# Rattus norvegicus Cecr5, Cat eye syndrome chromosome region, candidate 5 homolog (Human) (Predicted)

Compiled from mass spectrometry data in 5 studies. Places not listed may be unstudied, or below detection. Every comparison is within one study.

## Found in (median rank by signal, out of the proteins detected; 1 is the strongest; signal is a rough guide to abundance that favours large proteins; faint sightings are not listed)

Sertoli cells — rank 820 of 4400 (1 study)
spermatocytes — rank 1700 of 4300 (1 study)
spermatids — rank 1900 of 4200 (1 study)
oligodendrocyte precursor cells — rank 1900 of 3400 (1 study)
right ventricle — rank 2400 of 5300 (1 study)
left ventricle — rank 2500 of 5400 (1 study)
neurointermediate lobe of pituitary — rank 3100 of 7800 (1 study)
right atrium — rank 2700 of 5700 (1 study)
left atrium — rank 2700 of 5600 (1 study)
R28 cells — rank 2500 of 4200 (1 study)